Salmo salar SYFA (phenylalanine--tRNA ligase)

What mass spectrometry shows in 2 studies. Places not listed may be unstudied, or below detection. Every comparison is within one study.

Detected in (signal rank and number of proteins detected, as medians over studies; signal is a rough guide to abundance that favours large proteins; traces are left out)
skin mucus  no. 540 of 860 (1 study)
medulla oblongata  no. 1900 of 9100 (1 study)
pituitary gland  no. 2400 of 9400 (1 study)
telencephalon  no. 2800 of 9700 (1 study)
optic tectum  no. 3000 of 9400 (1 study)
cerebellum  no. 3300 of 9300 (1 study)